YMC1 Mitochondrial glycine transporter YMC1, Saccharomyces cerevisiae

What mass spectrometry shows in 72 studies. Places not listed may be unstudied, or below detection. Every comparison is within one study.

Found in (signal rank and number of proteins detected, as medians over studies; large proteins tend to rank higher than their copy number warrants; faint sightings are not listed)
• cultured cells [no. 1400 of 3400 (56 studies, middle half 1100 to 1900)]
• meiotic cells [no. 1500 of 2600 (1 study)]

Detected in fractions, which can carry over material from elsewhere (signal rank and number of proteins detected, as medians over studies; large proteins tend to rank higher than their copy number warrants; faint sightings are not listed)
• cultured cells, mitochondria [no. 340 of 2700 (6 studies, 280 to 810)]
• cultured cells, 3,000 g pellet [no. 430 of 3900 (1 study)]
• cultured cells, 1,000 g pellet [no. 480 of 3900 (1 study)]
• cultured cells, vacuolar membrane [no. 470 of 2600 (1 study)]
• cultured cells, ER membranes, Elo3 immunoisolation [no. 460 of 2100 (1 study)]
• cultured cells, ER membranes, Rtn1 immunoisolation [no. 480 of 2300 (1 study)]
• cultured cells, ribosomes [no. 470 of 1900 (1 study)]
• cultured cells, 6,000 g pellet [no. 960 of 4000 (1 study)]
• cultured cells, nucleus [no. 920 of 3300 (1 study)]

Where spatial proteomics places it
• mitochondrion [yeast cells]

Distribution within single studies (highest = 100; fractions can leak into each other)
• fractions of cultured cells: ER membranes, Rtn1 immunoisolation 100, carbonate-washed membranes 93, crude membranes 40, whole 30
• fractions of cultured cells: 3,000 g pellet 100, 1,000 g pellet 86, 6,000 g pellet 28, 24,000 g pellet 22, down to 12,000 g pellet 3

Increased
• Saccharomyces cerevisiae BY4741 rrp6 deletion cells vs Saccharomyces cerevisiae BY4741 wild-type cells; rrp6 deletion vs wild type, both naive: 2.1× (n=4)
• Saccharomyces cerevisiae W303-derived yeast cells; pho81 deletion vs wild type, both under phosphate starvation: 1.7× (n=3)
• whole cells of Saccharomyces cerevisiae strain BY4741; oleate vs glucose as carbon source: 2× (n=4)

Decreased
• Saccharomyces cerevisiae cells grown in synthetic complete glucose medium; ups1Δ vs wild type: 2.1× (n=4)
• Saccharomyces cerevisiae cells; 37 °C for 60 min vs 25 °C, Hsf1-depleted Msn2/4-deleted cells: 1.8× (n=3)
• Saccharomyces cerevisiae BY4741 yeast cells; spe1 deletion vs wild type, both under 6 h nitrogen starvation: 2× (n=4)
• whole-cell homogenate of Saccharomyces cerevisiae (strain SSY122) cells grown in SCD medium; 8 mM DTT (2 h) vs untreated: 1.6× (n=3)
• mitochondria isolated from Saccharomyces cerevisiae YPH499 cells; 37 °C vs 23 °C in wild type: 1.7× (n=4)

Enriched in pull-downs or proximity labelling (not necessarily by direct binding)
• GFP-trap pull-downs from Saccharomyces cerevisiae W303 cells; Mcm4-GFP pull-down vs untagged control, both untreated: 5.4× (n=4)
• anti-ALFA pull-downs from Saccharomyces cerevisiae cells; ALFA-tagged Lcb1 pull-down vs untagged control pull-down: 2.3× (n=3)
• anti-GFP pull-downs from Saccharomyces cerevisiae cells expressing GFP, induced with galactose for 5 h; GFP-Mrp17 pull-down vs GFP alone: 3.1× (n=4)
• Psd1-His containing complexes from mitochondria of Saccharomyces cerevisiae; Psd1-His vs untagged wild type: 8× (n=4)
• streptavidin pull-downs of biotinylated proteins from isolated mitochondria of Saccharomyces cerevisiae; intermembrane space APEX vs no APEX, wild type: 3.1× (n=4)

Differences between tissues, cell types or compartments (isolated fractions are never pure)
• Saccharomyces cerevisiae cells expressing Elo3 bait grown in SCD complete medium; Elo3-isolated ER membranes vs whole cell lysate: 6.1× higher (n=3)
• Saccharomyces cerevisiae cells expressing Rtn1 bait grown in SCD complete medium; Rtn1-isolated ER membranes vs whole cell lysate: 5.5× higher (n=3)